== Mus musculus Asxl1 – Polycomb group protein ASXL1 ==

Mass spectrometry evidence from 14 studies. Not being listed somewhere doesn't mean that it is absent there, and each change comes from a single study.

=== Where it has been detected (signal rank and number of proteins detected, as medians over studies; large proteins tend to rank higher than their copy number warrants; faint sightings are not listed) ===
• cortical GFP-negative cells [rank 700 of 4700 (1 study)]
• MH22a cells [rank 3600 of 6300 (1 study)]
• kidney glomerulus [rank 4800 of 8800 (1 study)]
• retina [rank 4000 of 5800 (1 study)]
• Hepa 1-6 cells [rank 4700 of 7800 (1 study)]
• Th2 cells [rank 4700 of 7200 (1 study)]

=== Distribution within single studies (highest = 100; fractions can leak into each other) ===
• fractions of neural stem cells: cytosol 100, whole 61, nucleus 30

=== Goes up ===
• CD8+ T cells from wild-type mice; CD3/CD28 stimulation for 48 h vs not stimulated, Foxk1 knockout: 2.5× (n=4)
• mouse oocytes and preimplantation embryos; late 1-cell embryo vs MII oocyte: 3.7× (n=3)

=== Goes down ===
• splenic follicular B cells from mice, sorted and activated in culture with anti-IgM and IL-4 for 24 h; Myc knockout vs control: quantified only in Control (n=3)
• mouse embryonic fibroblasts with wild-type eIF2α (S/S); 200 nM halofuginone (5 h) vs untreated, in eIF2α S/S cells: 1.4× (n=2)

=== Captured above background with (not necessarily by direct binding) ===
• DNA pull-downs from nuclear extracts of mouse 38B9 pre-B lymphoma cells; wild-type Emu enhancer bait vs Emu enhancer with reversed CORE sequence bait: 2.1× (n=6)
• anti-FLAG pull-downs from Eif4a2-knockout mouse embryonic stem cells; FLAG-Eif4a2 PTC pull-down vs empty FLAG vector: quantified only in Eif4a2 PTC (n=3)

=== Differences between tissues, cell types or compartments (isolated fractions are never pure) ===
• mouse neural stem cells; nucleus vs whole cell input: 2.1× lower (n=4)
• mouse neural stem cells; nucleus vs cytosol: 3.4× lower (n=4)

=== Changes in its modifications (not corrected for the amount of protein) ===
• S201 phosphorylation (P59598): mouse Ba/F3 pro-B cells expressing JAK2; JAK2 V617F vs wild-type JAK2, both untreated: 2.1× higher (n=4)